## TG 20:1_32:0

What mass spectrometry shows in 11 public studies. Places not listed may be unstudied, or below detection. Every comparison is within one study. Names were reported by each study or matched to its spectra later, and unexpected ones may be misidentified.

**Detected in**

* blood plasma (Homo sapiens) | 3 studies
* blood serum (Homo sapiens) | 1 study
* umbilical cord blood plasma (Homo sapiens) | 1 study
* MCF-7 cells (Homo sapiens) | 1 study
* T-47D cells (Homo sapiens) | 1 study
* A549 cells (Homo sapiens) | 1 study
* bone marrow-derived macrophages (Mus musculus) | 1 study
* blood plasma (Mus musculus) | 1 study
* liver (Mus musculus) | 1 study
* white adipose tissue (Myotis lucifugus) | 1 study

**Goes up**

* plasma of mice bearing A375 human melanoma xenografts | long-chain triglyceride ketogenic diet vs control diet | 2.6× (n=11)
* plasma of mice bearing A375 human melanoma xenografts | LCT-MCT ketogenic diet vs control diet | 2.3× (n=10)
* plasma of mice bearing WM3000 human melanoma xenografts | long-chain triglyceride ketogenic diet vs control diet | 3× (n=12)
* plasma of mice bearing WM3000 human melanoma xenografts | LCT-MCT ketogenic diet vs control diet | 2.7× (n=12)
* bone marrow-derived macrophages from male C57BL/6J mice | acetylated LDL preload vs untreated | 6.7× (n=4)
* bone marrow-derived macrophages from male C57BL/6J mice | TLR2 ligand (48 h) vs untreated | 3.9× (n=4)
* bone marrow-derived macrophages from male C57BL/6J mice | TLR3 ligand (48 h) vs untreated | 23× (n=4)
* bone marrow-derived macrophages from male C57BL/6J mice | TLR4 ligand (48 h) vs untreated | 42× (n=4); this study has 5 more such comparisons
* bone marrow-derived macrophages differentiated in culture from C57BL/6J mice | TLR2 ligand (24 h) vs untreated | 1.7× (n=4)
* bone marrow-derived macrophages differentiated in culture from C57BL/6J mice | TLR3 ligand (24 h) vs untreated | 1.9× (n=4)
* bone marrow-derived macrophages differentiated in culture from C57BL/6J mice | TLR4 ligand (24 h) vs untreated | 2.2× (n=4)
* bone marrow-derived macrophages differentiated in culture from C57BL/6J mice | TLR7 ligand (24 h) vs untreated | 1.6× (n=4); this study has 6 more such comparisons
* bone marrow-derived macrophages from C57BL/6J mice | TLR2 ligand (48 h) vs untreated, wild type | 5.5× (n=4)
* bone marrow-derived macrophages from C57BL/6J mice | TLR3 ligand (48 h) vs untreated, wild type | 9.4× (n=3)
* bone marrow-derived macrophages from C57BL/6J mice | TLR4 ligand (48 h) vs untreated, wild type | 18× (n=4)
* bone marrow-derived macrophages from C57BL/6J mice | TLR2 ligand (48 h) vs untreated, TRIF knockout | 4.5× (n=4); this study has 2 more such comparisons
* bone marrow-derived macrophages from C57BL/6J mice | TLR2 ligand (48 h) vs untreated | 4.6× (n=4)
* bone marrow-derived macrophages from C57BL/6J mice | TLR3 ligand (48 h) vs untreated | 24× (n=4)
* bone marrow-derived macrophages from C57BL/6J mice | TLR4 ligand (48 h) vs untreated | 24× (n=4)
* bone marrow-derived macrophages from C57BL/6J mice | TLR7 ligand (48 h) vs untreated | 19× (n=4); this study has 2 more such comparisons
* bone marrow-derived macrophages from C57BL/6J mice, wild-type | interferon-beta vs untreated | 1.8× (n=4)
* bone marrow-derived macrophages from C57BL/6J mice, wild-type | interferon-gamma vs untreated | 1.8× (n=4)
* bone marrow-derived macrophages from C57BL/6J mice, wild-type | TLR3 ligand vs untreated | 7× (n=4)
* bone marrow-derived macrophages from C57BL/6J mice, wild-type | TLR4 ligand vs untreated | 8.6× (n=4); this study has 4 more such comparisons
* human MCF-7 breast cancer cells | palbociclib (200 nM, 7 days) vs DMSO | 2× (n=4)
* human MCF-7 breast cancer cells | giredestrant plus palbociclib (7 days) vs DMSO | 2.4× (n=4)

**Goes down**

* human T-47D breast cancer cells | giredestrant (1 nM, 7 days) vs DMSO | 1.9× (n=4)
* human T-47D breast cancer cells | giredestrant plus palbociclib (7 days) vs DMSO | 3.7× (n=4)